Vegfa Vascular endothelial growth factor A, long form in Mus musculus [Q00731]

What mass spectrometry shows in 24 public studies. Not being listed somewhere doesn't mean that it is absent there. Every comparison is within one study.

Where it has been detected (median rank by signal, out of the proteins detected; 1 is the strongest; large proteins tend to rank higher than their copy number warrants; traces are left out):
saliva [no. 320 of 2200 (1 study)]
subcutaneous adipose tissue [no. 2800 of 8700 (1 study)]
pancreatic islets [no. 3400 of 7200 (4 studies, 24 to 5800)]
visceral adipose tissue [no. 3900 of 8700 (1 study)]
glomerulus [no. 4200 of 7400 (2 studies, 3300 to 5100)]
lung [no. 5000 of 8800 (4 studies, 2200 to 5700)]
hippocampal neurons [no. 4800 of 8000 (1 study)]
pancreatic cancer cells [no. 4900 of 7100 (1 study)]
glomeruli [no. 6000 of 9700 (1 study)]
kidney glomerulus [no. 5700 of 8800 (1 study)]
embryonic fibroblasts [no. 6000 of 8800 (1 study)]

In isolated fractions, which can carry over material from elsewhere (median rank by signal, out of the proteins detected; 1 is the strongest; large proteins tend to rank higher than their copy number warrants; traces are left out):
prostate organoids, culture medium [no. 50 of 310 (1 study)]
pancreatic cancer cell lines, culture medium [no. 120 of 650 (1 study)]
pancreatic cancer cells, culture medium [no. 620 of 2800 (1 study)]
lung, extracellular vesicles [no. 640 of 2600 (1 study)]

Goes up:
cytoplasmic fraction of bone marrow cells from INR leukemic mice co-cultured with bone marrow endothelial cells; Compound 27 Elovl1 inhibitor (5 days) vs vehicle: 2.1× (n=3)
conditioned serum-free medium of differentiated C2C12 myotubes; insulin (10 nM, 6 h) vs untreated: 26× (n=5)
quiescent primary lung fibroblasts from mice, grown to confluence in culture; 450 mOsm/l medium vs 350 mOsm/l control, both at 37 °C: 1.4× (n=2)

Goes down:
quiescent primary lung fibroblasts from mice, grown to confluence in culture; 32 °C vs 37 °C, both in 350 mOsm/l medium: 1.3× (n=2)
secreted proteins in conditioned medium of mouse prostate organoids carrying a doxycycline-inducible ERG vector; doxycycline-induced ERG expression vs untreated: 2× (n=4)

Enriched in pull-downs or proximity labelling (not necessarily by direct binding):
anti-HA pull-downs from immortalized mouse embryonic fibroblasts; LysoTag lysosome IP vs mock IP, wild-type VPS35: quantified only in WT lysosome IP (n=6)
anti-HA pull-downs from immortalized mouse embryonic fibroblasts; LysoTag lysosome IP vs mock IP, VPS35 D620N: quantified only in D620N lysosome IP (n=6)
primary hippocampal neurons from wild-type neonatal mice cultured to DIV12, biotinylated by antibody-guided proximity labeling; anti-IgLON5 antibody-induced IgLON5 cluster proximity labeling vs control IgG labeling: quantified only in anti-IgLON5 (n=4)

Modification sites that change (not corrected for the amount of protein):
S160 phosphorylation (Q00731): quiescent primary lung fibroblasts from mice, grown to confluence in culture; 450 mOsm/l medium vs 350 mOsm/l control, both at 37 °C: 1.4× higher (n=2)